**COP1 – E3 ubiquitin-protein ligase COP1 in Arabidopsis thaliana**

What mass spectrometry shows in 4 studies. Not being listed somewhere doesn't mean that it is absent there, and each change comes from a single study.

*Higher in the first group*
lon1-1 mutant vs wild type Col-0, in 8-day-old dark-grown seedlings of Arabidopsis thaliana: 2.3-fold (n=3)

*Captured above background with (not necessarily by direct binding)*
sorted phyB photobodies vs pre-sorted nuclear extract, in nuclear extract from leaves of Arabidopsis thaliana PHYB-GFP phyB-9 plants: 40-fold (n=2)
GFP-FREE1 pull-down vs GFP alone, in anti-GFP pull-downs from Arabidopsis thaliana seedlings: quantified only in GFP-FREE1 (n=3)
CHR4 pull-down vs YFP alone, in GFP-trap pull-downs from nuclei of Arabidopsis thaliana shoot tissue: 11-fold (n=3)